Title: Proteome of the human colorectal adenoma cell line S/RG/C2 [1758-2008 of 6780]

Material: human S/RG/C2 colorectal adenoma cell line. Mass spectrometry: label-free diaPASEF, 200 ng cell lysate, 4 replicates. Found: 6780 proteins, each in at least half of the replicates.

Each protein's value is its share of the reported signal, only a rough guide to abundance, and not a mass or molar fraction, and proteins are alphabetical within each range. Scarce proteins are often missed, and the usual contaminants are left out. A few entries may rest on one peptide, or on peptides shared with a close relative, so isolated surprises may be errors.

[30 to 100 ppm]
ABCC1 [P33527]; ABCC3 [O15438]; ABHD12 [Q8N2K0]; ACO1 [P21399]; ACTBL2 [Q562R1]; ACTR1B [P42025]; ADD3 [Q9UEY8]; ADH1C [P00326]; AIP [O00170]; AOC1 [P19801]; AP2A1 [O95782]; AP2B1 [P63010]; APLP2 [Q06481]; ARHGEF5 [Q12774]; ASDURF [L0R819]; ATP6V0D1 [P61421]; ATP9A [O75110]; BAG1 [Q99933]; BCKDHA [P12694]; BIN1 [O00499]; BOLA3 [Q53S33].
BORCS7 [Q96B45]; BTF3 [P20290]; C15orf40 [Q8WUR7]; C8orf82 [Q6P1X6]; CAPG [P40121]; CARD19 [Q96LW7]; CARS1 [P49589]; CCAR1 [Q8IX12]; CCDC47 [Q96A33]; CCDC6 [Q16204]; CD82 [P27701]; CDC26 [Q8NHZ8]; CEACAM7 [Q14002]; CELF1 [Q92879]; CHCHD1 [Q96BP2]; CIAO2A [Q9H5X1]; CIRBP [Q14011]; CLUH [I3L2B0]; CNNM4 [Q6P4Q7]; COPA [P53621]; COPG1 [Q9Y678].
CPE [P16870]; CPT1A [P50416]; CRYZ [Q08257]; CSE1L [P55060]; CTH [P32929]; CYBRD1 [Q53TN4]; DCTN3 [O75935]; DCXR [Q7Z4W1]; DDAH2 [O95865]; DDC [P20711]; DHRS11 [Q6UWP2]; DIAPH1 [O60610]; DNAJC7 [Q99615]; DPM1 [O60762]; DYNC1H1 [Q14204]; DYNC1I2 [Q13409]; EDEM3 [Q9BZQ6]; EIF3G [O75821]; EIF4A3 [P38919]; ELAPOR1 [Q6UXG2]; ENTPD2 [Q9Y5L3].
EPHA2 [P29317]; EPHB2 [P29323]; EPS8 [Q12929]; ERBB2 [P04626]; ERGIC1 [Q969X5]; ERLEC1 [Q96DZ1]; ETFDH [Q16134]; ETV6 [P41212]; EYA4/EYA1 [O95677]; FAF2 [Q96CS3]; FAH [P16930]; FDPS [P14324]; FGFR1OP2 [Q9NVK5]; FNBP4 [Q8N3X1]; G3BP2 [Q9UN86]; GADD45GIP1 [Q8TAE8]; GALNS [P34059]; GCC1 [Q96CN9]; GCDH [Q92947]; GLOD5 [A6NK44]; GMPS [P49915].
GON7 [Q9BXV9]; GP2 [P55259]; GPR107 [Q5VW38]; GPX1 [P07203]; GSN [P06396]; HAX1 [O00165]; HDAC1 [Q13547]; HS1BP3 [Q53T59]; HSCB [Q8IWL3]; IARS1 [P41252]; IDE [P14735]; IPO5 [O00410]; IST1 [P53990]; ITGAV [P06756]; KGD4 [P82909]; KIAA1143 [Q96AT1]; KLC2 [Q9H0B6]; LACTB2 [Q53H82]; LAMB3 [Q13751]; LAMTOR2 [Q9Y2Q5]; LRRC47 [Q8N1G4].
LUC7L2 [Q9Y383]; LUM [P51884]; MACROD1 [Q9BQ69]; MAGOH [P61326]; MAGOHB [Q96A72]; MAGT1 [Q9H0U3]; MAT2A [P31153]; MCM3 [P25205]; MCM7 [P33993]; MFAP1 [P55081]; MGAT5 [Q09328]; MMAB [Q96EY8]; MRGBP [Q9NV56]; MRPL16 [Q9NX20]; MRPL22 [Q9NWU5]; MRPL24 [Q96A35]; MRPL37 [Q9BZE1]; MRPL46 [Q9H2W6]; MRPL47 [Q9HD33]; MRPS15 [P82914]; MRPS17 [Q9Y2R5].
MRPS2 [Q9Y399]; MRPS34 [P82930]; MRPS5 [P82675]; MTHFS [P49914]; MUC3A [Q02505]; MYG1 [Q9HB07]; MYO15B [Q96JP2]; MYO6 [Q9UM54]; NAPA [P54920]; NCBP2 [P52298]; NCOR1 [O75376]; NDUFS2 [O75306]; NEU1 [Q99519]; NGRN [Q9NPE2]; NHSL3 [Q9P206]; NIPSNAP3A [Q9UFN0]; NIT1 [Q86X76]; NUDT9 [Q9BW91]; OAT [P04181]; OPA1 [O60313]; OXLD1 [Q5BKU9].
PAWR [Q96IZ0]; PDCD10 [Q9BUL8]; PDHX [O00330]; PDRG1 [Q9NUG6]; PECR [Q9BY49]; PEF1 [Q9UBV8]; PICALM [Q13492]; PIP4P1 [Q86T03]; PKP3 [Q9Y446]; PLSCR1 [O15162]; PM20D2 [Q8IYS1]; PMPCB [O75439]; POLD1 [P28340]; POLD4 [Q9HCU8]; POLDIP2 [Q9Y2S7]; POLR2M [P0CAP2]; PPIG [Q13427]; PPIL1 [Q9Y3C6]; PPP1R11 [O60927]; PRAP1 [Q96NZ9]; PRPF40A [O75400].
PRRC2C [Q9Y520]; PSMB6 [P28072]; PSMC2 [P35998]; PSMF1 [Q92530]; PTCD3 [Q96EY7]; PTPN1 [P18031]; PTPRG [P23470]; PUM1 [Q14671]; PYCR1 [P32322]; RAB21 [Q9UL25]; RAMAC [Q9BTL3]; RAVER1 [Q8IY67]; RBM17 [Q96I25]; RBM3 [P98179]; RCN2 [Q14257]; RCOR3 [Q9P2K3]; RDH13 [Q8NBN7]; REXO2 [Q9Y3B8]; RHOC [P08134]; RP2 [O75695]; RPL36A [P83881].
RPS23 [P62266]; RPS29 [P62273]; SACM1L [Q9NTJ5]; SDE2 [Q6IQ49]; SEPTIN2 [Q15019]; SEPTIN7 [Q16181]; SF3A2 [Q15428]; SFT2D2 [O95562]; SGSH [P51688]; SH3BP1 [Q9Y3L3]; SIPA1L3 [O60292]; SLC13A2 [Q13183]; SLC16A3 [O15427]; SLC25A3 [Q00325]; SLC26A2 [P50443]; SLC39A10 [Q9ULF5]; SLC44A2 [Q8IWA5]; SMIM12 [Q96EX1]; SMIM27 [A0A1B0GW09]; SMNDC1 [O75940]; SMPDL3A [Q92484].
SMPDL3B [Q92485]; SNRNP40 [Q96DI7]; SNX5 [Q9Y5X3]; SP3 [Q02447]; SPAG7 [O75391]; SRSF5 [Q13243]; STEAP3 [Q658P3]; STRBP [Q96SI9]; SULT2B1 [O00204]; TARS2 [Q9BW92]; THYN1 [Q9P016]; TIAL1 [Q01085]; TIMM50 [Q3ZCQ8]; TMEM106B [Q9NUM4]; TMEM230 [Q96A57]; TMX3 [Q96JJ7]; TNFRSF10B [O14763]; TOM1L2 [Q6ZVM7]; TOMM34 [Q15785]; TRIM14 [Q14142]; TRMT10C [Q7L0Y3].
TRPM4 [Q8TD43]; TUBB6 [Q9BUF5]; TXLNG [Q9NUQ3]; UBE2K [P61086]; UFL1 [O94874]; UPF1 [Q92900]; UQCC4 [Q4G0I0]; USF1 [P22415]; VEGFA [P15692]; VILL [O15195]; VKORC1L1 [Q8N0U8]; VPS25 [Q9BRG1]; VPS26A [O75436]; VPS4A [Q9UN37]; WAC [Q9BTA9]; YLPM1 [P49750]; ZDHHC20 [Q5W0Z9]; ZFAND5 [O76080]; ZNF326 [Q5BKZ1]; ZRANB2 [O95218].